Serum proteome of adults with ventilator-associated pneumonia versus healthy adults

Serum from mechanically ventilated intensive-care patients who developed ventilator-associated pneumonia was compared with serum from healthy volunteers by data-independent acquisition mass spectrometry. These patients served as a non-ARDS disease control in a study of acute respiratory distress syndrome.

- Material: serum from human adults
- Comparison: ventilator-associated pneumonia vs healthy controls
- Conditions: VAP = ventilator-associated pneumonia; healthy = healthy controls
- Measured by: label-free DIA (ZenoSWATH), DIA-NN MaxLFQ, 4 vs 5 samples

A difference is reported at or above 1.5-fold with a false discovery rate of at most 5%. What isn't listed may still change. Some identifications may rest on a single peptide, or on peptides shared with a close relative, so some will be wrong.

Of 422 proteins tested, 31 were higher and 28 lower in “VAP” than in “healthy”.

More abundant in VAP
CRP (C-reactive protein) [P02741]: 200-fold, 4/4 agree; SAA1 (Serum amyloid A-1 protein) [P0DJI8]: 54-fold, 4/4 agree; FGG (Fibrinogen gamma chain) [P02679]: 8.7-fold, 4/4 agree; FGB (Fibrinogen beta chain) [P02675]: 7.9-fold, 4/4 agree; CFHR3 (Complement factor H-related protein 3) [Q02985]: 7-fold, 4/4 agree; LBP (Lipopolysaccharide-binding protein) [P18428]: 6.9-fold, 4/4 agree; LRG1 (Leucine-rich alpha-2-glycoprotein) [P02750]: 5.5-fold, 4/4 agree; SERPINA3 (Alpha-1-antichymotrypsin) [P01011]: 3.4-fold, 4/4 agree; CFHR1 (Complement factor H-related protein 1) [Q03591]: 3.3-fold, 4/4 agree; VWF (von Willebrand factor) [P04275]: 2.9-fold, 4/4 agree; CFHR4 (Complement factor H-related protein 4) [Q92496]: 2.9-fold, 4/4 agree; CAT (Catalase) [P04040]: 2.8-fold, 4/4 agree; CFHR5 (Complement factor H-related protein 5) [Q9BXR6]: 2.8-fold, 4/4 agree; C9 (Complement component C9) [P02748]: 2.5-fold, 4/4 agree; CD14 (Monocyte differentiation antigen CD14) [P08571]: 2.4-fold, 4/4 agree; CFHR2 (Complement factor H-related protein 2) [P36980]: 2.3-fold, 4/4 agree; ORM1 (Alpha-1-acid glycoprotein 1) [P02763]: 2.2-fold, 4/4 agree.
RPS27A/UBB/UBC/… (Ubiquitin-ribosomal protein eS31 fusion protein) [P62979]: 2.2-fold, 3/3 agree; DEFA1 (Neutrophil defensin 1) [P59665]: 2.2-fold, 4/4 agree; ITIH3 (Inter-alpha-trypsin inhibitor heavy chain H3) [Q06033]: 2.1-fold, 4/4 agree; TNC (Tenascin) [P24821]: 1.9-fold, 4/4 agree; OAF (Out at first protein homolog) [Q86UD1]: 1.9-fold, 4/4 agree; MAN1A1 (Mannosyl-oligosaccharide 1,2-alpha-mannosidase IA) [P33908]: 1.8-fold, 4/4 agree; OLFM1 (Noelin) [Q99784]: 1.8-fold, 4/4 agree; PCSK9 (Proprotein convertase subtilisin/kexin type 9) [Q8NBP7]: 1.7-fold, 4/4 agree; HSP90B1 (Endoplasmin) [P14625]: 1.7-fold, 4/4 agree; C8G (Complement component C8 gamma chain) [P07360]: 1.7-fold, 4/4 agree; SERPINA10 (Protein Z-dependent protease inhibitor) [Q9UK55]: 1.6-fold, 4/4 agree; F9 (Coagulation factor IX) [P00740]: 1.6-fold, 4/4 agree; SERPINA1 (Alpha-1-antitrypsin) [P01009]: 1.5-fold, 4/4 agree; C2 (Complement C2) [P06681]: 1.5-fold, 4/4 agree.

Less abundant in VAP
THBS1 (Thrombospondin-1) [P07996]: 5.3-fold, 4/4 agree; CRTAC1 (Cartilage acidic protein 1) [Q9NQ79]: 4.6-fold, 4/4 agree; PF4V1 (Platelet factor 4 variant) [P10720]: 4.5-fold, 2/2 agree; GP5 (Platelet glycoprotein V) [P40197]: 4.3-fold, 3/3 agree; IGLV10-54 (Immunoglobulin lambda variable 10-54) [A0A075B6I4]: 3.5-fold, 4/4 agree; PPBP (Platelet basic protein) [P02775]: 3.2-fold, 4/4 agree; PF4 (Platelet factor 4) [P02776]: 3.2-fold, 4/4 agree; GSN (Gelsolin) [P06396]: 2.7-fold, 4/4 agree; CLEC3B (Tetranectin) [P05452]: 2.5-fold, 4/4 agree; AFM (Afamin) [P43652]: 2.4-fold, 4/4 agree; COMP (Cartilage oligomeric matrix protein) [P49747]: 2.4-fold, 4/4 agree; F13A1 (Coagulation factor XIII A chain) [P00488]: 2.3-fold, 3/3 agree; IGHG3 (Immunoglobulin heavy constant gamma 3) [P01860]: 2.2-fold, 4/4 agree.
SPARC (SPARC) [P09486]: 2.2-fold, 4/4 agree; PGLYRP2 (N-acetylmuramoyl-L-alanine amidase) [Q96PD5]: 2.2-fold, 4/4 agree; APOA4 (Apolipoprotein A-IV) [P06727]: 2.1-fold, 4/4 agree; F12 (Coagulation factor XII) [P00748]: 2.1-fold, 4/4 agree; SERPINA4 (Kallistatin) [P29622]: 2-fold, 4/4 agree; ICOSLG (ICOS ligand) [O75144]: 1.9-fold, 3/3 agree; LUM (Lumican) [P51884]: 1.8-fold, 4/4 agree; AHSG (Alpha-2-HS-glycoprotein) [P02765]: 1.8-fold, 4/4 agree; KLKB1 (Plasma kallikrein) [P03952]: 1.7-fold, 4/4 agree; HRG (Histidine-rich glycoprotein) [P04196]: 1.7-fold, 4/4 agree; RBP4 (Retinol-binding protein 4) [P02753]: 1.7-fold, 4/4 agree; APOM (Apolipoprotein M) [O95445]: 1.6-fold, 4/4 agree; APOA2 (Apolipoprotein A-II) [P02652]: 1.6-fold, 4/4 agree.
APOA1 (Apolipoprotein A-I) [P02647]: 1.6-fold, 4/4 agree; PON1 (Serum paraoxonase/arylesterase 1) [P27169]: 1.6-fold, 4/4 agree.

C-reactive protein, serum amyloid A-1 and several complement factor H-related proteins rise, while platelet proteins such as thrombospondin-1, platelet factor 4 and platelet basic protein fall. The platelet proteins in serum are released during clotting, so their drop may reflect lower platelet counts in infected patients rather than altered secretion. Because patients were critically ill and ventilated, the contrast with healthy volunteers reflects critical illness broadly and not pneumonia alone.